## Rattus norvegicus Dihydropyrimidinase-related protein 2 (Dpysl2)

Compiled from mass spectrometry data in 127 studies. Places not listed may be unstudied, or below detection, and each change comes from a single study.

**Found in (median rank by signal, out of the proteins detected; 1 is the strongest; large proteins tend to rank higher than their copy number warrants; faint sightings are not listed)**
medial amygdala: #4 of 4500 (1 study)
brain: #7 of 2800 (7 studies, 4 to 34)
cortical neurons: #8 of 3300 (2 studies, 7 to 10)
neocortex: #9 of 3300 (1 study)
visual cortex: #9 of 1900 (1 study)
hippocampus: #13 of 4000 (11 studies, middle half 9 to 18)
medial prefrontal cortex: #15 of 4500 (1 study)
frontal cortex: #18 of 5800 (2 studies, 12 to 23)
spinal cord: #18 of 5500 (4 studies, 13 to 26)
trigeminal ganglion: #18 of 4800 (1 study)
nucleus accumbens: #20 of 5900 (2 studies, 13 to 28)
neurointermediate lobe of pituitary: #30 of 7400 (2 studies, 20 to 40)
cerebral cortex: #25 of 3900 (1 study)
lateral septum: #26 of 3800 (1 study)
oligodendrocyte precursor cells: #31 of 3400 (1 study)
cultured neuronal cells: #44 of 6300 (1 study)
lung: #43 of 5100 (3 studies, 25 to 56)
thymus: #40 of 3800 (1 study)
spinal dorsal horn: #34 of 1700 (1 study)
INS-1 cells: #60 of 5000 (1 study)
ependymal cells: #29 of 1100 (1 study)
PC12 cells: #52 of 3600 (3 studies, 19 to 63)
cochlea: #40 of 2000 (1 study)
cerebellum molecular layer: #70 of 5100 (1 study)
cerebellar white matter: #70 of 4900 (1 study)
INS-1E cells: #93 of 6300 (2 studies, 74 to 110)
cardiac fibroblasts: #70 of 2800 (1 study)
retina: #30 of 520 (2 studies, 28 to 33)
ovary: #75 of 2400 (1 study)
astrocytes: #79 of 2200 (2 studies, 49 to 110)
left atrium: #130 of 5600 (1 study)
NR8383 macrophages: #65 of 1300 (1 study)
right atrium: #140 of 5700 (1 study)
C6 cells: #63 of 1100 (2 studies, 60 to 66)
cardiomyocyte-neuron co-culture: #100 of 2500 (1 study)
cardiomyocytes: #120 of 3500 (4 studies, 88 to 190)
NR8383 cells: #150 of 3700 (2 studies, 65 to 230)
spleen: #150 of 2600 (1 study)
colon: #130 of 1800 (1 study)
Sertoli cells: #210 of 4400 (1 study)
INS-1 832/13 cells: #180 of 3200 (1 study)
primitive heart tube: #300 of 7100 (1 study)
heart primordium: #330 of 7200 (1 study)
bone marrow mesenchymal stromal cells: #350 of 7300 (1 study)
biotube graft: #170 of 1600 (1 study)
left ventricle: #360 of 5400 (1 study)
right ventricle: #280 of 3200 (2 studies, 260 to 310)
heart ventricle: #260 of 2100 (1 study)
glomerulus: #470 of 6200 (1 study)
periodontal ligament: #100 of 190 (1 study)
heart left ventricle: #450 of 3300 (5 studies, 270 to 660)
submandibular gland: #540 of 4700 (1 study)
RCS cells: #460 of 3400 (1 study)
skin: #230 of 780 (1 study)
testis: #480 of 3000 (4 studies, 440 to 510)
heart: #430 of 2100 (12 studies, middle half 320 to 480)
kidney: #600 of 4000 (6 studies, 570 to 700)
tendon: #140 of 220 (1 study)
skeletal muscle: #500 of 2600 (2 studies, 490 to 510)
atrial cardiomyocytes: #720 of 4400 (1 study)
prostate: #710 of 3900 (1 study)
bronchoalveolar lavage fluid: #260 of 470 (1 study)
R28 cells: #800 of 4200 (1 study)
cerebrospinal fluid: #400 of 990 (1 study)
kidney tubules: #1100 of 5900 (1 study)
liver: #840 of 3300 (12 studies, middle half 600 to 1000)
muscle: #610 of 1400 (1 study)
plantaris muscle: #580 of 1100 (1 study)
spermatocytes: #1400 of 4300 (1 study)
spermatids: #2400 of 4200 (1 study)

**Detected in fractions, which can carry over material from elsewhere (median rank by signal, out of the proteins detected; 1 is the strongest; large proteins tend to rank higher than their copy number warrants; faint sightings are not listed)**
hippocampus, synaptoneurosomes: #9 of 3800 (1 study)
cultured neurons, membranes: #8 of 2300 (1 study)
striatum, membranes: #9 of 2400 (1 study)
prefrontal cortex, cytosol: #7 of 1200 (2 studies, 6 to 8)
prefrontal cortex, synaptosol: #7 of 850 (1 study)
prefrontal cortex, non-synaptic mitochondria: #9 of 960 (1 study)
hippocampus, synaptosomes: #18 of 2100 (1 study)
frontal cortex, synaptosomes: #35 of 6700 (1 study)
prefrontal cortex, synaptosomes: #22 of 1800 (1 study)
PC12 cells, culture medium: #25 of 1600 (2 studies, 19 to 31)
INS-1E cells, cytoplasm: #70 of 6800 (1 study)
cultured neuronal cells, culture medium: #60 of 2900 (1 study)
INS-1E cells, nucleus: #200 of 9300 (1 study)
precision-cut lung slices, culture medium: #45 of 220 (1 study)
C6 cells, culture medium: #87 of 630 (1 study)
cardiomyocytes, membranes and myofilaments: #170 of 1500 (1 study)
NR8383 macrophages, culture medium: #110 of 540 (1 study)
NR8383 cells, culture medium: #130 of 450 (1 study)
brain, synaptic vesicles: #320 of 2300 (2 studies, 280 to 360)
right ventricle, mitochondria: #350 of 2500 (1 study)
forebrain, nucleus: #220 of 850 (1 study)
INS-1E cells, membranes: #860 of 9300 (1 study)
outer renal cortex, depleted of abundant proteins: #390 of 1500 (1 study)
L6 myoblasts, membranes: #1000 of 6200 (1 study)
liver, microsomes: #1600 of 5400 (1 study)

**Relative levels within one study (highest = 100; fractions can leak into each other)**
left atrium 100, right atrium 92, right ventricle 48, left ventricle 37
brain 100, lung 32, spleen 10, heart 7, down to liver 1
lung 100, testis 13, kidney 13, skeletal muscle 12
brain 100, testis 5, kidney 5, liver 2
fractions of INS-1E cells: cytoplasm 100, nucleus 52, whole 42, membranes 6

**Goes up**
bronchoalveolar lavage fluid of adult female Sprague Dawley rats | 0.5 mg/m3 NM-403 MWCNT inhalation vs unexposed, 3 days after exposure | 3.8× (n=3)
heart tissue of rats | myocardial infarction vs sham operation, 15 days after operation | 1.6× (n=3)
heart tissue of rats | 15 days vs day of myocardial infarction, untreated | 1.6× (n=3)

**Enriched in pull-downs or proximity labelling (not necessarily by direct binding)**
streptavidin pull-downs from adult rat cardiomyocytes expressing Cavβ2b-V5-APEX2, treated with biotin-phenol | biotinylated (+H2O2) vs non-activated (-H2O2) Cavβ2b-APEX2 pull-down | quantified only in with H2O2 (n=3)
anti-HA pull-downs from rat INS-1E cells | Tent5a wild-type pull-down vs uninduced control pull-down | quantified only in Tent5a WT (n=4)
anti-HA pull-downs from rat INS-1E cells | catalytically inactive Tent5a M1 pull-down vs uninduced control pull-down | quantified only in Tent5a M1 (n=4)

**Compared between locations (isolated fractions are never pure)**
Rattus norvegicus brain | synaptic vesicle fraction vs synaptosome fraction | 18× lower (n=3)
Rattus norvegicus | brain vs liver | 41× higher (n=3)
Rattus norvegicus | C6 glioma cells vs astrocytes | 1.7× lower (n=11)
Rattus norvegicus INS-1E cells | cytoplasm vs total lysate | 1.7× higher (n=3)
Rattus norvegicus INS-1E cells | membrane fraction vs total lysate | 8.5× lower (n=3)
Rattus norvegicus | kidney vs lung | 7.8× lower (n=8, technical repeats)
Rattus norvegicus | kidney vs liver | 1.9× higher (n=3)
Rattus norvegicus | tubules vs glomeruli, after ex vivo perifusion | 3.4× lower (n=3)
heart tissue of rats | left atrium vs left ventricle | 2.7× higher (n=3)
Rattus norvegicus | liver vs brain | 85× lower (n=8, technical repeats)
Rattus norvegicus | lung vs kidney | 7.1× higher (n=4)
Rattus norvegicus | skeletal muscle vs liver, both fresh frozen | 2.4× higher (n=4)
heart tissue of rats | right atrium vs right ventricle | 1.9× higher (n=3)
Rattus norvegicus | testis vs liver, both fresh frozen | 3.7× higher (n=4)
Rattus norvegicus | testis vs liver | 2.6× higher (n=3)

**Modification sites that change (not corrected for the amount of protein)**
S518 phosphorylation (P47942): differentiated rat L6 myotubes | hyperosmotic stress vs untreated | 2.6× lower (n=3)
S522 phosphorylation (P47942): differentiated rat L6 myotubes | hyperosmotic stress vs untreated | 1.8× lower (n=3)
S570 phosphorylation (P47942): differentiated rat L6 myotubes | thapsigargin vs untreated | 2.3× higher (n=4)
T514 phosphorylation (P47942): differentiated rat L6 myotubes | hyperosmotic stress vs untreated | 4.9× lower (n=3)